## Proteome of the left brain hemisphere in sham-operated neonatal Wistar rats [1-248 of 3224]

Wistar rat pups of both sexes had sham neck surgery on postnatal day 7: the right common carotid artery was exposed but not tied, and they breathed room air instead of low oxygen. They then received vehicle injections. Brains were perfused and fixed about three days later, and protein was extracted from leftover fixed tissue sections. In the hypoxia–ischemia model this left hemisphere is the side opposite the ligated artery.

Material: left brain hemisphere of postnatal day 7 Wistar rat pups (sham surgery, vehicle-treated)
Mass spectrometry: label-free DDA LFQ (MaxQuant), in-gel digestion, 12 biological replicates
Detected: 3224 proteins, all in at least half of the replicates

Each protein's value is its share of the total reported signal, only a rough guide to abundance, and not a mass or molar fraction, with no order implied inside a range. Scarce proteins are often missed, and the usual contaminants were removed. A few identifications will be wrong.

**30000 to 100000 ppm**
Tuba1a
Tubb2b

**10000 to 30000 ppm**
Actb
Cltc
Dync1h1
Hsp90ab1
XP_006252159.1, dihydropyrimidinase-related protein 2 isoform X1
XP_038961712.1, spectrin alpha chain, non-erythrocytic 1 isoform X4

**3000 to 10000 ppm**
Aco2
Aldoa
Atp1a3
Atp5f1a
Atp5f1b
Camk2b
Ckb
Dpysl3
Dpysl5
Eef1a1
Eef2
Eno1
Fasn
Fscn1
Gapdh
Gdi1
Gnao1
Hsp90aa1
Hspa8
Hspd1
Ldha
Map1b
Myh10
NP_001013148.1, spectrin beta chain, non-erythrocytic 1
NP_001020846.1, tubulin beta-6 chain
NP_001352080.1, dihydropyrimidinase-related protein 1 isoform 1
NP_476481.1, serine/threonine-protein phosphatase 2A 65 kDa regulatory subunit A alpha isoform
Pkm
Slc25a4
Stxbp1
Tubb3
Tubb4b
Uba1
Uchl1
Vcp
XP_017450949.1, neural cell adhesion molecule 1 isoform X7
XP_017451786.1, microtubule-associated protein 2 isoform X7
Ywhae
Ywhag
Ywhaz

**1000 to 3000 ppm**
Aars1
Acat1
Acly
Actc1/Acta1
Actr3
Aldoc
Ap2b1
Ap2m1
Arf3
Atp1a1
Atp1a2
Atp1b1
Atp2a2
Atp6v1b2
Basp1
Calr
Camk2a
Cand1
Canx
Cap1
Cct2
Cct3
Cct4
Cct5
Cfl1
Cntn1
Cs
Dbn1
Dnm1
Dnm1l
Dpysl4
Eef1a2
Eef1g
Eno2
Fabp7
Gap43
Gdi2
Glud1
Glul
Gnb2
Got1
Got2
Gpi
H4c2
Hbb
Hnrnpa1
Hnrnpa2b1
Hnrnpk
Hnrnpu
Hsp90b1
Hspa4
Hspa5
Hspa9
Hsph1
Idh1
Kif5c
Kpnb1
L1cam
Ldhb
Lrp1
Map1a
Matr3
Mdh1
Mdh2
Ncdn
NP_001020442.1, splicing factor, proline- and glutamine-rich
NP_001028856.1, T-complex protein 1 subunit zeta
NP_001099367.2, T-complex protein 1 subunit theta
NP_001100073.1, T-complex protein 1 subunit eta
NP_036625.2, alpha-fetoprotein precursor
NP_036881.2, nucleolin
NP_058908.2, microtubule-associated protein tau
NP_062001.2, alpha-internexin
NP_113841.2, neurocan core protein precursor
NP_113964.2, guanine deaminase
NP_536320.1, puromycin-sensitive aminopeptidase precursor
NP_955404.1, eukaryotic initiation factor 4A-I
Nsf
Oxct1
Pdia3
Pfkm
Pgam1
Pgk1
Ppia
Ppp3ca
Prkar2b
Psmd2
Pygb
Rtn4
Sdha
Septin7
Stmn1
Syn1
Tcp1
Tf
Tkt
Tpi1
Tpm3
Tpp2
Tubb5
Uqcrc1
Wdr1
XP_006228750.1, alpha-actinin-4 isoform X2
XP_006229127.1, AP-2 complex subunit alpha-1 isoform X2
XP_006237400.1, ubiquitin carboxyl-terminal hydrolase 5 isoform X1
XP_006241356.1, plasma membrane calcium-transporting ATPase 1 isoform X2
XP_006248411.1, V-type proton ATPase catalytic subunit A isoform X1
XP_006251223.1, alpha-adducin isoform X4
XP_008758232.1, AP-2 complex subunit alpha-2 isoform X1
XP_008758316.1, spectrin beta chain, non-erythrocytic 2 isoform X2
XP_017448035.1, catenin alpha-2 isoform X3
XP_038938040.1, clathrin coat assembly protein AP180 isoform X10
XP_038954363.1, hexokinase-1 isoform X2
XP_038958397.1, rap1 GTPase-GDP dissociation stimulator 1 isoform X1
XP_038959175.1, serine/threonine-protein kinase DCLK1 isoform X1
XP_038959950.1, ankyrin-2 isoform X28
XP_038962296.1, calcium-binding mitochondrial carrier protein Aralar1 isoform X1
XP_038966268.1, microtubule-actin cross-linking factor 1 isoform X33
Ywhab
Ywhah
Ywhaq

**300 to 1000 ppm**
Acat2
Aco1
Acot7
Actr1a
Arhgdia
Atic
Atp2b2
Camkv
Clasp2
Cnp
Crym
Ctnnb1
Cxadr
Dctn1
Fabp5
Gls
Gnaq
Gnb1
Hadha
Hmgcs1
Hnrnpa3
Hnrnpd
Hnrnph1
Hnrnpl
Lrpprc
Mapre1
Myo5a
Nckap1
Nefm
Nme2
Nono
NP_001099188.2, vacuolar protein sorting-associated protein 35
NP_001100915.1, heat shock 70 kDa protein 12A
NP_001102797.1, coronin-1C
NP_001162135.1, eIF-2-alpha kinase activator GCN1
NP_058729.2, phosphoglucomutase-1
NP_067713.2, band 4.1-like protein 1 isoform L
NP_543158.1, tubulin beta-4A chain
Ogdh
Opa1
P4hb
Pabpc1
Park7
Pdia6
Pfkp
Plcb1
Prdx2
Ptprz1
Q00715, Histone H2B type 1
Rack1
Rpl4
Rps25
Rps27a/Ubb/Ubc
Rps3a
Rpsa
Sars1
Slc1a2
Slc1a3
Slc3a2
Snd1
Stip1
Syncrip
Syt1
Taldo1
Uqcrc2
Vdac1
Vim
XP_006231038.1, neutral alpha-glucosidase AB isoform X1
XP_006234892.1, creatine kinase U-type, mitochondrial isoform X1
XP_006250488.1, bifunctional glutamate/proline--tRNA ligase isoform X2
XP_006256715.1, ATP-dependent RNA helicase DDX3X isoform X2
XP_008761978.1, tenascin isoform X3
XP_017445330.1, band 4.1-like protein 2 isoform X1
XP_017451284.1, microtubule-associated protein 4 isoform X5
XP_038934428.1, myosin-9 isoform X1
XP_038941559.1, probable ATP-dependent RNA helicase DDX5 isoform X1
XP_038959910.1, neurobeachin isoform X9
XP_038964704.1, neural cell adhesion molecule L1-like protein isoform X2
XP_038968743.1, neurexin-1 isoform X1

Cytoskeletal proteins dominate the top of the list: tubulins, actin, spectrins, MAP1B and MAP2. So does the dihydropyrimidinase-related (CRMP) family, including the developmental forms Dpysl3 and Dpysl5, together with Tubb3 and NCAM1. This fits an immature brain with many growing axons and dendrites. Fatty acid synthase ranks unusually high, in line with active membrane and myelin lipid synthesis at this age.